== VRK1 knockdown and the nuclear proteome of human U2OS osteosarcoma cells ==

U2OS osteosarcoma cells were treated with either of two siRNAs against VRK1 or with a non-targeting siRNA. Soluble proteins from isolated nuclei were then measured by label-free mass spectrometry. VRK1 is a nuclear serine/threonine kinase that phosphorylates histones and proteins of the DNA damage response.

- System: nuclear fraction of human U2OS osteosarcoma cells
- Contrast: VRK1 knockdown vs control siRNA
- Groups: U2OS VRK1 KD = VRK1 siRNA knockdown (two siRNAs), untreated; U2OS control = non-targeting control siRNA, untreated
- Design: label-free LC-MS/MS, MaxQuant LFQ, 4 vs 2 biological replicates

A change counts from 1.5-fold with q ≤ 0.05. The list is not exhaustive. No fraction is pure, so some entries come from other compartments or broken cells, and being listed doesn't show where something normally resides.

Of 1286 proteins tested, none was higher and 1 lower in “U2OS VRK1 KD” than in “U2OS control”.

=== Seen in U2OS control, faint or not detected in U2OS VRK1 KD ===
gene	replicates detected
VRK1	2/2

VRK1 itself is detected in control nuclei but not detected after knockdown, confirming depletion.